Human blood plasma depleted of abundant proteins, before typhoid challenge (volunteers later given wild-type Salmonella Typhi)

Plasma was taken from healthy adult volunteers enrolled in a controlled human infection study before they swallowed a dose of wild-type Salmonella Typhi, the cause of typhoid fever. Before analysis, the fourteen most abundant plasma proteins were removed on an immunoaffinity column. These include albumin, IgG, IgA, IgM, transferrin, haptoglobin, fibrinogen, apolipoproteins A-I and A-II, and complement C3. The remaining lower-abundance proteins were digested and measured by label-free LC-MS/MS.

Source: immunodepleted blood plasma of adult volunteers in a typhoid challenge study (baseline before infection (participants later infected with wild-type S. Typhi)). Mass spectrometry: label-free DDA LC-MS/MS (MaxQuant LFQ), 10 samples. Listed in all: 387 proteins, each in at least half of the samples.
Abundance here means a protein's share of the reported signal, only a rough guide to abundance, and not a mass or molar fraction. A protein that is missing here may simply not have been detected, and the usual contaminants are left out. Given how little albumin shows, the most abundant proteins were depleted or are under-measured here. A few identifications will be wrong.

Gene,Protein id,Amount (ppm),Found in
APOB,P04114,110000,10/10
HPX,P02790,77000,10/10
C4A,P0C0L4,70000,10/10
CP,P00450,62000,10/10
CFH,P08603,57000,10/10
GC,P02774,46000,10/10
PLG,P00747,36000,10/10
CFB,P00751,28000,10/10
SERPINC1,P01008,27000,10/10
F2,P00734,26000,10/10
A1BG,P04217,26000,10/10
APOH,P02749,24000,10/10
ITIH2,P19823,23000,10/10
APOA4,P06727,21000,10/10
KNG1,P01042,21000,10/10
SERPINA3,P01011,21000,10/10
ITIH1,P19827,20000,10/10
ITIH4,Q14624,18000,10/10
AHSG,P02765,17000,10/10
AZGP1,P25311,13000,10/10
C5,P01031,13000,10/10
VTN,P04004,13000,10/10
SERPING1,P05155,13000,10/10
GSN,P06396,12000,10/10
AGT,P01019,9700,10/10
FN1,P02751,9000,10/10
AFM,P43652,8800,10/10
APCS,P02743,8600,10/10
AMBP,P02760,8500,10/10
CLU,P10909,7500,10/10
C1R,P00736,7500,10/10
SERPINF2,P08697,6300,10/10
C9,P02748,5900,10/10
SERPIND1,P05546,5400,10/10
C1QC,P02747,5200,10/10
C4BPA,P04003,5100,10/10
C1S,P09871,5100,10/10
HRG,P04196,4900,10/10
C1QB,P02746,4400,10/10
APOE,P02649,4100,10/10
RBP4,P02753,4000,10/10
C6,P13671,4000,10/10
F12,P00748,3900,10/10
CFI,P05156,3800,10/10
SERPINF1,P36955,3800,10/10
C7,P10643,3800,10/10
C4B,P0C0L5,3700,10/10
PGLYRP2,Q96PD5,3500,10/10
C8B,P07358,3100,10/10
C8G,P07360,2800,10/10
CPN2,P22792,2700,10/10
IGFALS,P35858,2600,10/10
KLKB1,P03952,2500,10/10
C8A,P07357,2500,10/10
SERPINA4,P29622,2300,10/10
LUM,P51884,2300,10/10
C3,P01024,1800,10/10
F13B,P05160,1800,10/10
ITIH3,Q06033,1700,10/10
CFHR1,Q03591,1600,10/10
CLEC3B,P05452,1500,10/10
SERPINA7,P05543,1500,10/10
PROS1,P07225,1400,10/10
A2M,P01023,1300,10/10
ATRN,O75882,1300,10/10
FCN3,O75636,1300,10/10
CPB2,Q96IY4,880,10/10
F10,P00742,860,10/10
CA1,P00915,850,10/10
ACTB,P60709,830,10/10
CPN1,P15169,820,10/10
FBLN1,P23142,790,10/10
LRG1,P02750,770,10/10
CNDP1,Q96KN2,760,10/10
ECM1,Q16610,730,10/10
SERPINA6,P08185,730,10/10
F9,P00740,720,10/10
HABP2,Q14520,690,10/10
BTD,P43251,650,10/10
MST1,P26927,630,10/10
HP,P00738,610,10/10
CFHR5,Q9BXR6,600,10/10
ALB,P02768,590,10/10
F5,P12259,570,10/10
F11,P03951,560,10/10
CFP,P27918,560,10/10
C2,P06681,540,10/10
BCHE,P06276,540,10/10
IGFBP3,P17936,520,10/10
F13A1,P00488,520,10/10
GPX3,P22352,490,10/10
MASP1,P48740,480,10/10
VWF,P04275,460,10/10
ADIPOQ,Q15848,400,10/10
HGFAC,D6RAR4,390,10/10
FETUB,Q9UGM5,380,10/10
APOC3,P02656,370,10/10
SERPINA5,P05154,370,10/10
CD14,P08571,360,10/10
FCGBP,Q9Y6R7,350,10/10
C1QA,P02745,340,10/10
CFHR2,P36980,340,10/10
TF,P02787,330,10/10
PPBP,P02775,330,10/10
HBB,P68871,320,10/10
PRG4,Q92954,320,10/10
CFD,P00746,310,10/10
SELENOP,P49908,310,10/10
QSOX1,O00391,290,10/10
SERPINA10,Q9UK55,290,10/10
EFEMP1,Q12805,290,10/10
SHBG,P04278,280,10/10
PROC,P04070,260,10/10
THBS1,P07996,260,10/10
DBH,P09172,240,10/10
S100A9,P06702,230,10/10
TTR,P02766,230,10/10
LYZ,P61626,230,10/10
C1RL,Q9NZP8,230,10/10
PF4,P02776,230,10/10
FGA,P02671,220,10/10
FGG,P02679,220,10/10
COMP,P49747,220,10/10
PROZ,P22891,210,10/10
DSP,P15924,210,10/10
LBP,P18428,210,10/10
PZP,P20742,200,9/10
SELL,P14151,200,10/10
C4BPB,P20851,200,10/10
LPA,P08519,190,10/10
IGHM,P01871,180,10/10
TNXB,P22105,170,10/10
LCP1,P13796,170,10/10
FGB,P02675,170,10/10
HBA1,P69905,160,10/10
GAPDH,P04406,150,10/10
MASP2,O00187,150,10/10
APOA1,P02647,150,10/10
CAT,P04040,140,10/10
PI16,Q6UXB8,140,10/10
PRDX2,P32119,140,10/10
TGFBI,Q15582,130,10/10
GP1BA,P07359,120,10/10
CD5L,O43866,110,10/10
APOD,P05090,110,10/10
PON1,P27169,110,10/10
S100A8,P05109,110,10/10
GPLD1,P80108,110,10/10
CHL1,O00533,100,10/10
CRP,P02741,100,8/10
PCYOX1,Q9UHG3,100,10/10
E7ETN3,E7ETN3,100,10/10
CA2,P00918,100,10/10
VASN,Q6EMK4,97,10/10
SAA4,P35542,95,10/10
FCN2,Q15485,95,10/10
LGALS3BP,Q08380,95,10/10
CRTAC1,Q9NQ79,93,10/10
CDH5,P33151,92,10/10
F7,P08709,87,10/10
IGKC,P01834,84,10/10
APOC1,P02654,82,10/10
JUP,P14923,82,10/10
IGHG1,P01857,79,10/10
FLNA,P21333,79,10/10
CST3,P01034,77,10/10
MBL2,P11226,72,10/10
GGH,Q92820,71,10/10
ALDOA,P04075,69,10/10
CD44,P16070,64,10/10
CD163,Q86VB7,63,10/10
LTF,P02788,62,10/10
HSPA5,P11021,62,10/10
APOA2,P02652,60,9/10
ENPP2,Q13822,59,10/10
VCL,P18206,57,10/10
C2CD3,Q4AC94,55,10/10
PTPRJ,Q12913,55,10/10
APOM,O95445,55,10/10
NCAM1,P13591,55,10/10
TLN1,Q9Y490,54,10/10
ADAMTS13,Q76LX8,53,10/10
CRISP3,P54108,53,10/10
IL1RAP,Q9NPH3,50,10/10
COL6A3,P12111,50,10/10
ANPEP,P15144,49,10/10
HSPG2,P98160,48,10/10
CTSD,P07339,47,10/10
PEPD,P12955,46,10/10
PCOLCE,Q15113,44,10/10
NRP1,O14786,43,10/10
ANG,P03950,43,10/10
LDHB,P07195,43,10/10
B2M,P61769,42,9/10
IGHA1,P01876,42,10/10
VCAM1,P19320,41,10/10
MCAM,P43121,41,10/10
IGLC3/IGLC2/IGLC6/…,P0DOY3,41,10/10
BLMH,Q13867,39,10/10
CSF1R,P07333,38,10/10
JCHAIN,P01591,38,10/10
THBS4,P35443,37,10/10
APOC4,P55056,36,10/10
PTGDS,P41222,36,10/10
DPP4,P27487,35,10/10
ANXA2/ANXA2P2,P07355,34,10/10
CDH13,P55290,33,10/10
ENO1,P06733,32,10/10
VNN1,O95497,32,10/10
PVR,P15151,32,10/10
APOL1,O14791,32,10/10
CACNA2D1,P54289,31,10/10
CTBS,Q01459,31,10/10
RNASE1,P07998,31,10/10
PKM,P14618,30,10/10
IGF2,P01344,30,8/10
ABI3BP,Q7Z7G0,30,10/10
ACTN1,P12814,30,10/10
MMP2,P08253,29,10/10
LCN2,P80188,29,10/10
PTPRG,P23470,27,10/10
MAN1A1,P33908,27,10/10
COLEC11,Q9BWP8,27,10/10
CD93,Q9NPY3,26,10/10
ICAM1,P05362,26,10/10
FCGR3B,O75015,26,9/10
LCAT,P04180,26,10/10
BST1,Q10588,26,10/10
TPM4,P67936,25,10/10
PFN1,P07737,25,10/10
RARRES2,Q99969,25,10/10
OLFM1,Q99784,25,9/10
LYVE1,Q9Y5Y7,24,10/10
SERPINA1,P01009,24,10/10
TNC,P24821,24,10/10
DSG2,Q14126,24,10/10
ICAM2,P13598,23,10/10
PDIA3,P30101,23,10/10
BLVRB,P30043,23,10/10
IGFBP6,P24592,23,9/10
MYH9,P35579,22,10/10
UBC/UBB/RPS27A,P0CG48,22,10/10
SPARCL1,Q14515,22,10/10
ALCAM,Q13740,21,10/10
ARG1,P05089,20,10/10
NAGLU,P54802,20,10/10
TXN,P10599,20,9/10
LILRA3,Q8N6C8,20,9/10
IGHG3,P01860,19,10/10
IGFBP4,P22692,19,10/10
PROCR,Q9UNN8,19,10/10
SLC3A2,P08195,19,10/10
LRP1,Q07954,18,10/10
PKP1,Q13835,18,9/10
ALDOB,P05062,18,10/10
TIMP1,P01033,18,10/10
MINPP1,Q9UNW1,18,10/10
HSPA8/HSPA2,P11142,18,10/10
COLEC10,Q9Y6Z7,17,9/10
GSR,P00390,17,10/10
TPI1,P60174,16,9/10
PLA2G7,Q13093,16,10/10
PCSK9,Q8NBP7,16,10/10
TKT,P29401,16,10/10
PLTP,P55058,16,10/10
PRG2,P13727,16,10/10
MRC1,P22897,16,10/10
COL18A1,P39060,16,10/10
GGCT,O75223,15,8/10
FBN1,P35555,15,10/10
AOC3,Q16853,15,10/10
COL6A1,P12109,15,10/10
LAMP2,P13473,15,9/10
HLA-C,P10321,15,7/10
CDH1,P12830,14,10/10
CFL1,P23528,14,9/10
CNTN1,Q12860,14,10/10
PPIA,P62937,14,8/10
MMRN2,Q9H8L6,13,9/10
HSP90B1,P14625,13,10/10
SOD3,P08294,13,9/10
OAF,Q86UD1,13,10/10
SELENBP1,Q13228,13,9/10
HSPB1,P04792,12,6/10
SOD1,P00441,12,8/10
LAMB1,P07942,12,6/10
YWHAZ,P63104,12,6/10
PGK1,P00558,12,10/10
EXTL2,Q9UBQ6,12,10/10
SPARC,P09486,12,10/10
KIT,P10721,12,10/10
IGFBP2,P18065,12,7/10
FABP5,Q01469,11,7/10
ANXA1,P04083,11,7/10
GLIPR2,Q9H4G4,11,9/10
IL6ST,P40189,11,10/10
CCL14,Q16627,11,9/10
DPEP2,Q9H4A9,11,10/10
MEGF8,Q7Z7M0,11,10/10
IGFBP5,P24593,11,8/10
IGFBP7,Q16270,10,10/10
AMY2A,P04746,10,9/10
PEBP4,Q96S96,10,10/10
CADM1,Q9BY67,10,8/10
H2AC12/H2AC11/H2AC7/…,Q96KK5,10,7/10
PRDX1,Q06830,9.9,7/10
ACE,P12821,9.9,9/10
PRDX6,P30041,9.6,9/10
MMRN1,Q13201,9.6,10/10
APOF,Q13790,9.3,7/10
MYL6,P60660,9.1,5/10
ADA2,Q9NZK5,8.9,9/10
CD109,Q6YHK3,8.7,7/10
PNP,P00491,8.7,9/10
FUCA2,Q9BTY2,8.5,8/10
EEF1A1/EEF1A1P5,P68104,8.2,6/10
GSTP1,P09211,8.1,8/10
POSTN,Q15063,8.1,10/10
LDHA,P00338,8,9/10
ALAD,P13716,7.8,9/10
NID1,P14543,7.7,10/10
ADGRF5,Q8IZF2,7.6,9/10
FAH,P16930,7.6,9/10
ENG,P17813,7.5,9/10
IGF2R,P11717,7.4,10/10
CLIC1,O00299,7.3,7/10
CALR,P27797,7.2,6/10
PTPRS,Q13332,6.9,9/10
PARK7,Q99497,6.6,8/10
TFRC,P02786,6.5,10/10
A2ML1,A8K2U0,6.2,8/10
TALDO1,P37837,6.2,7/10
EGFR,P00533,6.1,8/10
PSMB1,P20618,6.1,6/10
GOT1,P17174,6,8/10
MARCO,Q9UEW3,5.8,7/10
P4HB,P07237,5.8,7/10
FGFR1,P11362,5.8,10/10
TUBA1B/TUBA1A/TUBA1C/…,P68363,5.7,7/10
H6PD,O95479,5.7,9/10
HYOU1,Q9Y4L1,5.7,5/10
LAMP1,P11279,5.6,9/10
ITGB1,P05556,5.5,9/10
ART3,Q13508,5.4,7/10
H4C1,P62805,5.4,7/10
MPO,P05164,5.1,8/10
HSPA1B/HSPA1A,P0DMV9,5.1,8/10
PGLYRP1,O75594,5,8/10
ICOSLG,O75144,5,9/10
PSMA7/PSMA8,O14818,4.9,7/10
TMSB4X,P62328,4.6,5/10
TUBB2B/TUBB2A,Q9BVA1,4.6,7/10
TAGLN2,P37802,4.5,8/10
CDH2,P19022,4.5,8/10
ADAMTSL2,Q86TH1,4.4,8/10
SOD2,P04179,4.4,7/10
CTSB,P07858,4.2,6/10
CFHR3,Q02985,4.1,6/10
LTA4H,P09960,4.1,10/10
POF1B,Q8WVV4,3.9,9/10
SSC5D,A1L4H1,3.9,6/10
ADAMTSL4,Q6UY14,3.9,8/10
RNASE4,P34096,3.9,6/10
COL1A1,P02452,3.8,6/10
GDI2/GDI1,P50395,3.7,8/10
AGA,P20933,3.6,6/10
CORO1A,P31146,3.3,9/10
NOTCH2,Q04721,3,5/10
FAM20C,Q8IXL6,3,7/10
PLXDC2,Q6UX71,2.8,6/10
CPA4,Q9UI42,2.8,6/10
TIE1,P35590,2.8,7/10
PTPRF,P10586,2.7,6/10
LMAN2,Q12907,2.5,6/10
PSMB5,P28074,2.4,5/10
NOTCH1,P46531,2.3,9/10
NEO1,Q92859,2.3,5/10
TPM3,P06753,2.2,6/10
LGALS7,P47929,2.2,5/10
LTBP1,Q14766,2,5/10
YWHAE,P62258,1.7,5/10
ASGR2,P07307,1.6,5/10
CPQ,Q9Y646,1.5,5/10
HBD,P02042,1.5,5/10
BASP1,P80723,1.2,5/10
PIGR,P01833,1.2,9/10
SELP,P16109,0.56,5/10

Once the column has taken out the dominant proteins, the list is led by liver-secreted carriers and defence proteins: apolipoprotein B-100, hemopexin, complement C4-A, ceruloplasmin, complement factor H and vitamin D-binding protein. Many complement and coagulation components follow. Proteins targeted by the depletion column rank low or are not detected, so their positions reflect how completely they were removed rather than their true plasma levels.